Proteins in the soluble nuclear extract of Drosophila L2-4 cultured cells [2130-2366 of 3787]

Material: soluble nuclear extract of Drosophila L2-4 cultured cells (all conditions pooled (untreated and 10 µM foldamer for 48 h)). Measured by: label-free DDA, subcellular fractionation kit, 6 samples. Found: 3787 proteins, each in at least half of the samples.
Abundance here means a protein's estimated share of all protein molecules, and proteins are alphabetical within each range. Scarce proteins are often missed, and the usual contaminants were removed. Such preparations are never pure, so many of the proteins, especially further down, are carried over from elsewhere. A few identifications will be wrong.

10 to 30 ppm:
gene	accession	protein
Aatf	Q9VM95	Protein Aatf
Adgf-A	Q9VVK5	Adenosine deaminase
AGBE	A1Z992	1,4-alpha-glucan branching enzyme
Alg13	Q9VAP1	N-acetylglucosaminyldiphosphodolichol N-acetylglucosaminyltransferase
alpha-Man-IIa	Q24451	Alpha-mannosidase 2
Alsin2	Q9VVI1	Putative RNA-binding protein Alsin2
Apf	Q4V6M1	Bis(5-nucleosyl)-tetraphosphatase [asymmetrical]
Arfip	Q9VGQ8	Arfaptin
ash2	Q94545	Set1/Ash2 histone methyltransferase complex subunit ASH2
asrij	Q9W1X9	OCIA domain-containing protein 1
ast	Q9VPW1	Protein asteroid
ath	Q9VL25	ATP-dependent RNA helicase DHX33
Baldspot	Q9VV87	Very long chain fatty acid elongase 6
BcDNA.GH02384	Q9I7L9	Uncharacterized protein, isoform A
BcDNA.LD29892	Q7KMH5	SET and MYND domain-containing protein 4
BcDNA:AT30027	Q9VS03	FI08349p
BcDNA:GH19585	Q7JWR4	GH19585p
BEST:LD29336	Q9VX38	CG8326-PA
beta4GalNAcTB	Q9VAQ8	Beta1,4-N-acetylgalactosaminyltransferase B
Bx42	P39736	Puff-specific protein Bx42
cactin	Q9VR99	Splicing factor Cactin
Caf1-180	Q9W3D1	Chromatin assembly factor 1, p180 subunit
Cchl	Q9VD55	Holocytochrome c-type synthase
CDase	Q9VA70	Neutral ceramidase
cert	Q9Y128	Ceramide transfer protein
cerv	Q9VXT3	E3 SUMO-protein ligase NSE2
CG10162	Q9VV61	Tr-type G domain-containing protein
CG10214	Q9VCI0	Probable oligoribonuclease
CG12258	Q9VF83	LD33178p
CG14261	Q8IMP2	LD28220p
CG1598	Q7JWD3	ATPase ASNA1 homolog
CG1737-RA	X2JEU3	Uncharacterized protein, isoform C
CG17715-RC	Q5LJR0	Uncharacterized protein, isoform A
CG3434	Q9VSZ6	Queuine tRNA-ribosyltransferase accessory subunit 2
CG3884	Q8SZ28	RE21371p
CG4098-PA	Q9VV83	Nudix hydrolase domain-containing protein
CG4364	Q9VL96	Pescadillo homolog
CG5340	Q86B83	LD12611p
CG7687	Q8MQJ5	LD22337p
CG7956-RA	Q59DV6	Spermathreecae, isoform G
CG8188	Q9VX25	Ubiquitin-conjugating enzyme E2 S
CG8858	Q9V677	Proteasome-associated protein ECM29 homolog
CG8892-RB	Q7K4I5	UBX domain-containing protein 7
CG9947-RA	Q9VXG0	Cell cycle control protein 50A
ClC-b	Q7JZ25	Chloride channel protein
Cog2	Q9VF78	Conserved oligomeric Golgi complex subunit 2
coil	A1Z7A8	Coilin
Coq6	Q9VMQ5	Ubiquinone biosynthesis monooxygenase COQ6, mitochondrial
CoRest	Q59E36	REST corepressor
Cpes	O77475	Ceramide phosphoethanolamine synthase
CRAT	A0A126GUQ4	Carnitine O-Acetyl-Transferase, isoform E
Csat	Q9W4W6	CMP-sialic acid/UDP-galactose transporter
CstF-50	Q9V9V0	Cleavage stimulation factor 50 kDa subunit
csul	Q9U6Y9	Protein arginine N-methyltransferase 5
CT34370	Q9VR55	LD29159p
CycK	Q961D1	Cyclin K, isoform A
Cyp6a17	Q9V770	Probable cytochrome P450 6a17
cype	Q9VMS1	Cyclope, isoform A
DCTN4-p62	Q7K130	Dynactin 4, p62 subunit
Ddrgk1	Q9VDD1	DDRGK domain-containing protein 1
dia	P48608	Protein diaphanous
Dmel\CG10898	Q9VGM4	LD28119p
Dmel\CG10973	Q95RI2	LD28549p
Dmel\CG11030	Q9VMM7	FI04466p
Dmel\CG11180	A1ZBW6	Uncharacterized protein, isoform A
Dmel\CG1142	Q8STI6	RE53401p
Dmel\CG11655	Q9VXV4	RH04535p
Dmel\CG12325	Q5U0X8	LD10780p
Dmel\CG14641	Q95RB1	Pre-mRNA-splicing factor RBM22
Dmel\CG14712	Q9VGL0	LD43047p
Dmel\CG15611	Q8MKL4	RE34668p
Dmel\CG1572	Q9VYX8	LD04844p
Dmel\CG16787	Q9W1F2	FI07217p
Dmel\CG18547	Q9VGF3	IP11040p
Dmel\CG18596	Q9VD22	LP02352p
Dmel\CG2091	Q9VNH5	m7GpppX diphosphatase
Dmel\CG2608	Q9VIL2	LD19544p
Dmel\CG3061	Q9VFP0	RH07106p
Dmel\CG31098	Q9VBT1	CHK domain-containing protein
Dmel\CG32163	Q8IQP3	N-acetyltransferase domain-containing protein 1
Dmel\CG33116	Q9VIU4	FI05338p
Dmel\CG34228	Q6IGN6	HDC05827
Dmel\CG3534	Q9VEQ0	Xylulose kinase
Dmel\CG3803	Q9W1F5	RE54691p
Dmel\CG3860	Q9W1D9	Oxysterol-binding protein
Dmel\CG4036	Q9VL81	Uncharacterized protein, isoform A
Dmel\CG4872	Q8SY58	Ketimine reductase mu-crystallin
Dmel\CG5126	Q9VPY7	LD42035p
Dmel\CG5149	Q9VM22	MTOR-associated protein MEAK7
Dmel\CG5726	Q7JRH5	RE28271p
Dmel\CG7011	Q9VUM3	Endoplasmic reticulum-Golgi intermediate compartment protein 3
Dmel\CG7488	Q9VG07	GTPase Era, mitochondrial
Dmel\CG8043	Q9VHN4	GH14121p
Dmel\CG8132	Q9VHE4	omega-amidase
Dmel\CG8289	X2JFW6	Uncharacterized protein, isoform B
Dmel\CG8468	Q7K1L4	SD10469p
Dmel\CG9706	Q9VVA1	FI21241p1
Dmel\CG9915	A8JV07	Uncharacterized protein, isoform B
DmRH27	Q9VTC1	RNA helicase
Dscam1	Q0E9H9	Cell adhesion molecule Dscam1
dsh	P51140	Segment polarity protein dishevelled
Dtd	Q9VGP0	D-aminoacyl-tRNA deacylase
E(bx)	Q9W0T1	Nucleosome-remodeling factor subunit NURF301
ebd1	Q9W0N9	Earthbound 1
Edc3	Q9VVI2	Enhancer of mRNA-decapping protein 3
EG:39E1.2	O46079	Protein KTI12 homolog
EG:8D8.4	O46307	EG:8D8.4 protein
EG:BACR7A4.17	Q9V3R3	GPN-loop GTPase
eIF2B-alpha	Q9VAD4	eIF-2B GDP-GTP exchange factor subunit alpha
EloB	O44226	Elongin B
Elp1	Q9VGK7	Elongator complex protein 1
Elp3	Q9VQZ6	Elongator complex protein 3
EMC5	Q9VJ25	Membrane magnesium transporter
EndoB	A8DYJ1	Endophilin B, isoform C
Ero1L	Q9V3A6	Ero1-like protein
Etl1	Q9VL72	SWI/SNF-related matrix-associated actin-dependent regulator of chromatin subfamily A containing DEAD/H box 1 homolog
Exo84	Q9VBI4	Exocyst complex component 8
Fbl6	Q494G8	F-box and leucine-rich repeat protein 6, isoform A
fh	Q9W385	Frataxin homolog, mitochondrial
Fntb	Q9VEV7	Protein farnesyltransferase subunit beta
fws	Q9VJD3	Conserved oligomeric Golgi complex subunit 5
gem	A0A0B4LG06	Gemini, isoform F
gfzf	Q6NP69	GST-containing FLYWCH zinc-finger protein
Glyp	Q9XTL9	Glycogen phosphorylase
Grip84	Q9XYP7	Gamma-tubulin complex component 2 homolog
GstO1	Q9VSL6	Glutathione S transferase O1
Gyf	Q7KQM6	GIGYF family protein Gyf
Hex-A	Q9W330	Phosphotransferase
HIPP1	M9PG82	HP1 and insulator partner protein 1, isoform B
Hmgcl	Q9VM58	Hydroxymethylglutaryl-CoA lyase
Ho	Q9VGJ9	Heme oxygenase
hook	Q24185	Protein hook
HP1c	Q9VCU6	Heterochromatin protein 1c
hyd	P51592	E3 ubiquitin-protein ligase hyd
hyx	Q9VHI1	Hyrax
Ifrd1	Q9VQI5	Interferon-related developmental regulator 1
Irbp	Q23976	ATP-dependent DNA helicase 2 subunit 1
Kcmf1	Q95RX5	E3 ubiquitin-protein ligase Kcmf1
l(2)05287	Q9VIG1	FI12406p
l(2)10685	Q9VPX3	NOL1/NOP2/Sun domain family member 4
l(2)gd1	Q9VKJ9	Coiled-coil and C2 domain-containing protein 1-like
l(2)SH0542	Q7KVF6	IP20706p
Lrpprc2	Q9W592	EG:BACN32G11.3 protein
Mat89Ba	Q8IH00	Nucleolar protein 6
MED11	Q9VVS4	Mediator of RNA polymerase II transcription subunit 11
meigo	Q9VDD7	Solute carrier family 35 member B1 homolog
Meltrin	Q400M8	Meltrin, isoform D
MEP-1	Q0E8J0	MEP-1, isoform A
MESK2	Q7KVN1	Misexpression suppressor of KSR 2, isoform K
mle	P24785	Dosage compensation regulator mle
Mlf	Q9NKV0	Myeloid leukemia factor
Moca-cyp	Q9VAW1	Moca-cyp, isoform A
mon2	Q9VLT1	Protein MON2 homolog
Motor	Q9W5A5	Protein movement modulator
Mpi	Q9VH77	Mannose-6-phosphate isomerase
mRpL1	Q9VHT5	Large ribosomal subunit protein uL1m
mRpL14	Q9W4Z2	60S ribosomal protein L23
mRpL2	Q9VTF8	Mitochondrial ribosomal protein L2
mRpL3	Q9VXQ0	Mitochondrial ribosomal protein L3
mRpL41	Q7JZM8	Large ribosomal subunit protein mL41
mRpL49	Q9VYI3	Large ribosomal subunit protein mL49
mRpL50	Q9V3E3	39S ribosomal protein L50, mitochondrial
mRpL9	Q9VF89	Large ribosomal subunit protein bL9m
mRpS18A	Q9VHQ0	Large ribosomal subunit protein mL66
NAA20	Q9VWF5	
Naa30A	Q95RC0	N-alpha-acetyltransferase 30A
Naus	Q8SX68	CTTNBP2 N-terminal-like protein
Nct	Q9VC27	Nicastrin
ND-13A	Q9VMU0	NADH dehydrogenase [ubiquinone] iron-sulfur protein 6, mitochondrial
ND-ASHI	Q9W3X7	NADH dehydrogenase [ubiquinone] 1 beta subcomplex subunit 8, mitochondrial
Noc2	Q9VIF0	Nucleolar complex protein 2
Nubp1	Q9VJI9	Cytosolic Fe-S cluster assembly factor Nubp1 homolog
Nubp2	Q9VPD2	Cytosolic Fe-S cluster assembly factor Nubp2 homolog
osa	Q8IN94	Trithorax group protein osa
Pdpr	Q9W4K8	FI22513p1
peo	Q7K4V4	Protein pendolino
Pfas	P35421	Phosphoribosylformylglycinamidine synthase
Pfk	P52034	ATP-dependent 6-phosphofructokinase
Pgant5	Q6WV17	Polypeptide N-acetylgalactosaminyltransferase 5
PGS1	Q8SYL0	CDP-diacylglycerol--glycerol-3-phosphate 3-phosphatidyltransferase
Pkn	A0A0B4LEY5	Protein kinase C
Pnn	Q9VH84	Pinin, isoform A
pnt	P51023	ETS-like protein pointed
PolD1	P54358	DNA polymerase delta catalytic subunit
Polr1B	P20028	DNA-directed RNA polymerase I subunit RPA2
Polr2A	P04052	DNA-directed RNA polymerase II subunit RPB1
Polr2B	P08266	DNA-directed RNA polymerase II subunit RPB2
Pop2	Q8I0I5	CCR4-NOT transcription complex subunit 7
psq	A0A126GUM1	Pipsqueak, isoform N
Pxn	Q9VZZ4	Peroxidasin
qm	M9PEL3	Quemao, isoform C
RabX6	Q9W0N7	RE70650p
RAF2	Q9VV52	LD37257p
rb	Q9W4K1	AP-3 complex subunit beta
Rbf	Q24472	Retinoblastoma family protein
Rfc37	Q9VX15	Replication factor C subunit 2
Rfk	O76206	Putative riboflavin kinase
Rnmt	Q9VJQ4	mRNA cap guanine-N(7) methyltransferase
Rrp42	Q29QQ9	Ribosomal RNA-processing protein 42
Rrp45	Q8T4A9	Exosome complex component RRP45
Sarm	Q6IDD9	NAD(+) hydrolase sarm1
Sas10	Q9I7W5	Something about silencing protein 10
Scox	Q9VMX4	AT19154p
Slimp	Q95T19	Serine--tRNA synthetase-like protein Slimp
SMC1	Q9VCD8	Structural maintenance of chromosomes protein
Smn	Q9VV74	Survival motor neuron protein
Snap24	Q9VH76	Synaptosomal-associated protein
snRNP-U1-70K	P17133	U1 small nuclear ribonucleoprotein 70 kDa
Spg7	Q9W4W8	Paraplegin, isoform A
SPoCk	Q9VNR2	Calcium-transporting ATPase
Spt6	Q9W420	Transcription elongation factor SPT6
Src42A	Q9V9J3	Tyrosine-protein kinase Src42A
Sry-delta	P07664	Serendipity locus protein delta
Sting	A0A0B4LFY9	Stimulator of interferon genes protein homolog
Su(dx)	Q9Y0H4	E3 ubiquitin-protein ligase Su(dx)
su(Hw)	P08970	Zinc finger protein su(Hw)
Syp	A0A0B4KHI4	Syncrip, isoform Q
Syx8	Q9VV76	Syntaxin 8
TfIIFalpha	Q05913	General transcription factor IIF subunit 1
Tmem126	Q9VLM7	Transmembrane protein 126
Tmem208	A1ZA77	Transmembrane protein 208
Trm1	Q9VK89	tRNA (guanine(26)-N(2))-dimethyltransferase
Trm7-32	Q9VEP1	tRNA (cytidine(32)-2'-O)-methyltransferase
Trmt10A	Q9VR56	tRNA (guanine(9)-N(1))-methyltransferase Trmt10A
ttk	P17789	Protein tramtrack, beta isoform
tun	Q7K2Y9	Protein N-terminal glutamine amidohydrolase
Ugt35A1	Q9VGS9	LD21102p
unc-45	Q9VHW4	FI21225p1
Unc-76	Q9W525	LD08195p
Uros1	Q9W3B3	Hydroxymethylbilane hydrolyase [cyclizing]
Use1	Q9VSU7	Vesicle transport protein USE1
ush	Q9VPQ6	Zinc finger protein ush
usp	P20153	Protein ultraspiracle
VhaM9.7-b	Q9VP18	V-type proton ATPase subunit
wcd	Q9V7P1	U3 small nucleolar RNA-associated protein 18 homolog
woc	A0A0B4KI43	Without children, isoform D
XNP	Q9GQN5	Transcriptional regulator ATRX homolog